KIRREL1 (Kin of IRRE-like protein 1) in Homo sapiens (entries 1 to 182 of 364)

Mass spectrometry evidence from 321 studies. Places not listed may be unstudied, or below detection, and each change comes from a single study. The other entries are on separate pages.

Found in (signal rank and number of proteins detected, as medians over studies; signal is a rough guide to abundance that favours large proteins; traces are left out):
glomerulus — #330 of 1800 (5 studies, 170 to 900)
glomeruli — #330 of 1600 (3 studies, 290 to 880)
urine — #470 of 1700 (8 studies, middle half 410 to 540)
soleus muscle — #990 of 5800 (1 study)
SNU-387 cells — #1100 of 6300 (2 studies, 260 to 2000)
aortic smooth muscle cells — #1100 of 5300 (1 study)
brain organoids (Homo sapiens with Oropouche virus) — #1200 of 5200 (1 study)
ARPE-19 cells — #1900 of 8300 (1 study)
amniotic fluid — #910 of 1700 (2 studies, 840 to 970)
proximal tubular epithelial cells — #1800 of 6400 (1 study)
RCC4 cells — #1900 of 6300 (1 study)
SK-MEL-28 cells — #2600 of 11000 (1 study)
kidney organoids — #1600 of 3800 (2 studies, 930 to 2200)
LM2 cells — #2300 of 7400 (1 study)
MRC-5 cells — #2100 of 5900 (1 study)
occipital artery — #1700 of 4200 (1 study)
fibroblasts — #2400 of 7300 (3 studies, 2200 to 3300)
HFFF2 cells — #2300 of 6700 (1 study)
kidney tubular epithelial cells — #2700 of 9200 (1 study)
kidney — #2300 of 6400 (1 study)
skeletal muscle myotubes — #1600 of 3300 (1 study)
MRC-5 cells (Homo sapiens with Simian adenovirus Y25 with Severe acute respiratory syndrome coronavirus 2) — #2200 of 5900 (1 study)
TIG-3 cells — #2400 of 6700 (1 study)
foreskin fibroblasts — #2500 of 7200 (1 study)
DKFZ-BT40 cells — #2200 of 5600 (1 study)
fibroblasts (Homo sapiens with Murine respirovirus) — #2500 of 7300 (1 study)
HFFF-TERT fibroblasts (Homo sapiens with human cytomegalovirus) — #2600 of 7300 (1 study)
WM239A cells — #2600 of 7200 (1 study)
HFFF-TERT fibroblasts (Homo sapiens with Vaccinia virus) — #2600 of 6900 (2 studies, 2000 to 3100)
iPSC-derived astrocytes — #2600 of 6900 (3 studies, 2300 to 3400)
DKFZ-BT66 cells — #2400 of 5700 (1 study)
SW1710 cells — #1600 of 2500 (1 study)
D283 Med cells — #3100 of 9600 (1 study)
astrocytes (Homo sapiens with Human immunodeficiency virus 1 with Severe acute respiratory syndrome coronavirus 2) — #2400 of 5600 (1 study)
cholangiocytes — #2800 of 7500 (1 study)
lentoid bodies — #3000 of 8700 (1 study)
temporal artery — #2100 of 4200 (1 study)
astrocytes (Homo sapiens with Severe acute respiratory syndrome coronavirus 2) — #2500 of 5600 (1 study)
osteoblasts — #2800 of 7100 (1 study)
astrocytes — #2500 of 5600 (1 study)
bone marrow mesenchymal stem cells — #2900 of 7100 (1 study)
skeletal muscle fibers — #1700 of 2400 (1 study)
myospheres — #1700 of 2500 (1 study)
HFFF-TERT fibroblasts — #2900 of 6900 (2 studies, 2100 to 3600)
ACHN cells — #2000 of 3400 (1 study)
hTERT RPE-1 cells — #3000 of 7800 (2 studies, 2700 to 3400)
mesangial cells — #2900 of 6800 (1 study)
KURAMOCHI cells — #2500 of 5100 (1 study)
HT-1080 cells — #3300 of 8500 (2 studies, 3100 to 3500)
MIA PaCa-2 cells — #2900 of 6900 (4 studies, 2800 to 3300)
A-498 cells — #2600 of 5300 (2 studies, 1400 to 3800)
bone marrow mesenchymal stromal cells — #2500 of 4800 (2 studies, 2100 to 2800)
dermal fibroblasts — #2700 of 5800 (7 studies, 1700 to 3400)
BJ-5ta cells — #2900 of 6400 (1 study)
skin fibroblasts — #2900 of 6500 (2 studies, 2600 to 3200)
pericytes (Homo sapiens with Severe acute respiratory syndrome coronavirus 2) — #2900 of 6500 (1 study)
HUVEC-CS cells — #2800 of 5900 (1 study)
HMC3 cells — #3300 of 8100 (2 studies, 2500 to 4000)
iPSC-derived midbrain progenitor cells — #3000 of 6700 (1 study)
SU.86.86 cells — #3200 of 7900 (1 study)
synovial fibroblasts — #2800 of 6000 (1 study)
pericytes (Homo sapiens with Human immunodeficiency virus 1 with Severe acute respiratory syndrome coronavirus 2) — #3000 of 6500 (1 study)
bone marrow stromal stem cells — #2200 of 3700 (1 study)
bone marrow mesenchymal progenitor cells — #2200 of 3500 (1 study)
granulosa cells — #2800 of 5700 (1 study)
1321N1 cells — #3900 of 11000 (1 study)
dermal microvascular endothelial cells — #3100 of 6700 (2 studies, 2500 to 3800)
BT-549 cells — #3200 of 7000 (3 studies, 1400 to 3600)
RPTEC/TERT1 cells — #2400 of 4000 (1 study)
A673 cells — #2900 of 5900 (2 studies)
kidney cortex — #3000 of 6200 (1 study)
giant cell tumor of bone cells — #3200 of 7000 (1 study)
anterior lens capsule — #2900 of 5500 (1 study)
MDA-MB-231 cells — #3100 of 6500 (10 studies, middle half 2600 to 4100)
osteosarcoma cells — #3300 of 7100 (1 study)
iPSC-derived dopaminergic neurons — #3700 of 8800 (1 study)
retinal pigment epithelium — #3300 of 7100 (1 study)
Caki-1 cells — #2300 of 3400 (1 study)
melanoma cells — #3400 of 7400 (1 study)
SaOS-2 cells — #2900 of 5400 (2 studies, 2300 to 3600)
pericytes — #3300 of 6500 (1 study)
thoracic aorta — #3400 of 6800 (1 study)
MDA-MB-468 cells — #4300 of 11000 (1 study)
bladder cancer cell lines — #2900 of 4900 (1 study)
SUM159PT cells — #3300 of 6400 (3 studies, 2100 to 4400)
cerebral organoids — #3600 of 7500 (3 studies, 2900 to 4800)
OVCAR-8 cells — #3400 of 6600 (1 study)
MD55A3 cells — #3700 of 7700 (1 study)
femoral artery — #2500 of 3600 (1 study)
HCT116 cells — #3700 of 7500 (4 studies, 2400 to 6100)
MelJuSo cells — #3500 of 6700 (1 study)
K029A cells — #3500 of 6600 (1 study)
gingival fibroblasts (Homo sapiens with Human alphaherpesvirus 1) — #3100 of 5200 (1 study)
fibroblasts (Homo sapiens with Human betaherpesvirus 5) — #3500 of 6900 (1 study)
AsPC-1 cells — #3500 of 6700 (1 study)
SK-OV-3 cells — #2800 of 4400 (2 studies, 2400 to 3300)
Panc-1 cells — #3400 of 6200 (4 studies, 2200 to 3800)
LX-2 cells — #3600 of 7300 (2 studies, 3200 to 4100)
COR-L24 cells — #4000 of 8500 (1 study)
GAMG cells — #3700 of 7400 (1 study)
N/TERT-1 keratinocytes — #3600 of 6900 (1 study)
1BR3-hTERT cells — #3800 of 7400 (1 study)
HAP1 cells — #3800 of 7400 (4 studies, 3300 to 4800)
HCCLM3 cells — #3400 of 5800 (1 study)
valve interstitial cells — #3900 of 7600 (1 study)
IGROV1 cells — #3200 of 5200 (1 study)
HFF-1 cells — #3800 of 7200 (2 studies, 3700 to 3900)
Flp-In T-REx 293 cells — #4100 of 8300 (1 study)
IMR-90 cells — #3900 of 7500 (1 study)
iPSC-derived cardiomyocytes — #3700 of 6500 (3 studies, 3300 to 4600)
embryonic stem cells — #4300 of 9000 (3 studies, 3400 to 5200)
U-87 MG cells — #4100 of 7900 (2 studies, 4000 to 4100)
HT-29 cells — #4000 of 7500 (1 study)
PSN1 cells — #4300 of 8900 (1 study)
LPS141 cells — #3800 of 6600 (1 study)
hepatic stellate cells — #3700 of 6400 (1 study)
embryoid bodies — #4000 of 7200 (1 study)
DU145 cells — #3700 of 6200 (2 studies, 3600 to 3800)
U2OS cells — #4200 of 8000 (5 studies, 3400 to 5200)
KYSE-270 cells — #4200 of 8300 (1 study)
U251 cells — #3600 of 5700 (2 studies, 1700 to 5400)
neural stem cells — #4300 of 8400 (2 studies)
iPSC-derived astrocytes (Homo sapiens with JC polyomavirus) — #4100 of 7600 (1 study)
mesenchymal stem cells — #4000 of 6900 (2 studies, 3300 to 4700)
RD cells — #4200 of 7700 (2 studies, 3500 to 4900)
HEK293T cells — #4300 of 8100 (6 studies, 2900 to 6400)
NCI-H1975 cells — #4300 of 7900 (1 study)
iPSC-derived neurons — #4400 of 8100 (3 studies, 3900 to 5100)
Hs 578T cells — #3700 of 5600 (2 studies, 3600 to 3700)
A549 cells — #4300 of 7900 (11 studies, middle half 4100 to 4600)
OVCAR-3 cells — #4600 of 8700 (2 studies, 4200 to 5000)
articular chondrocytes — #4200 of 7200 (1 study)
liver endothelial cells — #4600 of 8400 (1 study)
SK-MEL-2 cells — #4000 of 6600 (1 study)
LS180 cells — #5200 of 11000 (1 study)
induced pluripotent stem cells — #4400 of 7800 (9 studies, middle half 4300 to 5300)
ovarian tumor — #4500 of 8100 (2 studies, 4300 to 4700)
aortic endothelial cells — #4600 of 8600 (1 study)
T-REx-293 cells — #4700 of 8900 (1 study)
lung endothelial cells — #4600 of 8500 (1 study)
iPSC-derived retinal pigment epithelium — #4400 of 7600 (1 study)
brain endothelial cells — #4700 of 8500 (1 study)
OECM-1 cells — #4100 of 6700 (1 study)
cardiac endothelial cells — #4700 of 8400 (1 study)
AC16 cells — #4100 of 6500 (2 studies, 4000 to 4200)
kidney endothelial cells — #4700 of 8500 (1 study)
A549 cells (Homo sapiens with Influenza A virus) — #4800 of 8800 (2 studies, 4200 to 5400)
NCI-H2030 cells — #4000 of 6200 (1 study)
PEO1 cells — #4100 of 6300 (1 study)
HUVEC — #4800 of 8900 (2 studies, 4800 to 4900)
iPSC-derived macrophages — #4900 of 9100 (1 study)
HFFF2 cells (Homo sapiens with Human betaherpesvirus 5) — #4200 of 6800 (1 study)
SNU-423 cells — #4200 of 6600 (1 study)
PC-3 cells — #4500 of 7600 (3 studies, 4300 to 4600)
blood outgrowth endothelial cells — #4800 of 8300 (1 study)
MEL202 R625G-DEG cells — #4700 of 7900 (1 study)
renal proximal tubular epithelial cells (Homo sapiens with BK polyomavirus) — #4600 of 7500 (1 study)
A375 cells — #4600 of 7400 (4 studies, 2100 to 5500)
BLM cells — #4700 of 7700 (1 study)
iPSC-derived endothelial cells — #4500 of 6700 (1 study)
HEK293 cells — #4700 of 7500 (7 studies, 2300 to 5800)
Huh7 cells — #5800 of 11000 (1 study)
renal proximal tubular epithelial cells — #4800 of 7500 (1 study)
H1299 cells — #4800 of 7500 (2 studies, 4800 to 4900)
endothelial colony forming cells — #5100 of 8300 (1 study)
iPSC-derived neuronal cells — #4900 of 7600 (1 study)
MCF10A cells — #4800 of 7200 (3 studies, 2700 to 4900)
Hep3B2.1-7 cells — #4600 of 6600 (1 study)
RKO cells — #4900 of 7400 (1 study)
SK-MEL-147 cells — #5100 of 8000 (1 study)
HaCaT cells — #5400 of 9000 (2 studies, 5100 to 5800)
MFM223 and MDA-MB-231 cells — #4800 of 6900 (1 study)
medulloblastoma — #4900 of 7200 (1 study)
breast — #5000 of 7300 (1 study)
pancreatic tumor — #5100 of 7600 (1 study)
Ewing sarcoma cells — #5100 of 7300 (1 study)
head and neck squamous cell carcinoma tumor — #6000 of 9200 (1 study)

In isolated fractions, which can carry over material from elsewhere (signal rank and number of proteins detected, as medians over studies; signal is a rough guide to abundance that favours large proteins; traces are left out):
HF-TERT fibroblasts, cell surface (Homo sapiens with human cytomegalovirus) — #75 of 1700 (1 study)
HFFF-TERT fibroblasts, cell surface — #90 of 1900 (2 studies, 86 to 93)
HaCaT cells, cell surface — #85 of 1100 (1 study)
pancreatic stellate cells, cell surface — #110 of 1800 (1 study)
OVCAR-8 cells, cell surface — #100 of 1300 (1 study)